Title: PC O-30:0

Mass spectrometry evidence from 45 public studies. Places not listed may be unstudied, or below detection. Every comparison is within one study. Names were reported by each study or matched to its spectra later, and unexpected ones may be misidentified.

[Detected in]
- blood plasma (Homo sapiens)	5 studies
- blood serum (Homo sapiens)	4 studies
- liver (Mus musculus)	3 studies
- cerebral cortex (Mus musculus)	3 studies
- blood serum (Rattus norvegicus)	3 studies
- basal ganglia (Mus musculus)	2 studies
- cerebellum (Mus musculus)	2 studies
- hippocampus (Mus musculus)	2 studies
- hypothalamus (Mus musculus)	2 studies
- medulla (Mus musculus)	2 studies
- midbrain (Mus musculus)	2 studies
- olfactory bulb (Mus musculus)	2 studies
- pons (Mus musculus)	2 studies
- thalamus (Mus musculus)	2 studies
- lung (Mus musculus)	2 studies
- heart (Mus musculus)	2 studies
- blood plasma (Rattus norvegicus)	2 studies
- blood serum (Bos taurus)	1 study
- skeletal muscle (Danio rerio)	1 study
- HEK293 cells (Homo sapiens)	1 study
- urine (Homo sapiens)	1 study
- K562 cells (Homo sapiens)	1 study
- BT-549 cells (Homo sapiens)	1 study
- melanoma xenograft tumor (Homo sapiens with Mus musculus)	1 study
- 22Rv1 cells (Homo sapiens)	1 study
- induced pluripotent stem cells (Homo sapiens)	1 study
- pluripotent stem cells (Homo sapiens)	1 study
- definitive endoderm (Homo sapiens)	1 study
- anterior foregut endoderm (Homo sapiens)	1 study
- lung progenitor cells (Homo sapiens)	1 study
- HCT116 cells (Homo sapiens)	1 study
- brain organoids (Homo sapiens)	1 study
- A375 cells (Homo sapiens)	1 study
- feces (Homo sapiens)	1 study
- MIA PaCa-2 cells (Homo sapiens)	1 study
- frontal cortex (Homo sapiens)	1 study
- C2C12 cells (Mus musculus)	1 study
- brain (Mus musculus)	1 study
- ear skin (Mus musculus)	1 study
- eye (Mus musculus)	1 study
- kidney (Mus musculus)	1 study
- small intestine (Mus musculus)	1 study
- testis (Mus musculus)	1 study
- blood serum (Mus musculus)	1 study
- entorhinal cortex (Mus musculus)	1 study
- primary visual cortex (Mus musculus)	1 study
- cortical neurons (Mus musculus)	1 study
- blood plasma (Mus musculus)	1 study
- retina (Mus musculus)	1 study
- skeletal muscle (Mus musculus)	1 study
- lung (Mus musculus with Mycobacterium tuberculosis)	1 study
- blood serum (Oncorhynchus mykiss)	1 study
- hippocampus (Rattus norvegicus)	1 study
- gastrocnemius muscle (Rattus norvegicus)	1 study
- heart (Rattus norvegicus)	1 study
- kidney (Rattus norvegicus)	1 study
- lung (Rattus norvegicus)	1 study
- liver (Rattus norvegicus)	1 study
- brown adipose tissue (Rattus norvegicus)	1 study

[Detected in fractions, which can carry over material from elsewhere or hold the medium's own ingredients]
- corpus luteum, lipid droplets (Bos taurus)	1 study
- endometrial mesenchymal stem cells, culture medium (Homo sapiens)	1 study
- frontal cortex, extracellular vesicles (Homo sapiens)	1 study

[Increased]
- blood plasma of male Wistar rats | diet-induced obesity vs lean | 2x (n=4)
- plasma of mice bearing WM47 human melanoma xenografts | LCT-MCT ketogenic diet vs control diet | 1.5x (n=7)
- plasma of female mice with experimental autoimmune encephalomyelitis | lauric acid-rich diet vs normal chow, both with vehicle | 4.4x (n=9)
- blood serum of male Wistar rats | diet-induced obesity vs lean | 3.4x (n=5)
- lung of adult female BALB/c mice | 12 weeks after Mycobacterium tuberculosis infection vs uninfected | 1.9x (n=5)
- lung of adult female BALB/c mice | 4 weeks after Mycobacterium tuberculosis infection vs uninfected | 1.9x (n=6)

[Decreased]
- human iPSC-derived brain organoids | PTEN, TP53, CDKN2A and CDKN2B knockout vs wild type, both 4 months old | 2.2x (n=5)
- human HCT 116 colon carcinoma cells | outer layer of 3D spheroid vs 2D monolayer | 2x (n=4)
- human K562 cells | 1000 nM methotrexate (24 h) vs vehicle | 1.6x (n=10)

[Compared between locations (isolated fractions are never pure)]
- brain regions of 92-week-old wild-type C57BL/6N mice | cerebellum vs cerebral cortex | 1.9x lower (n=16)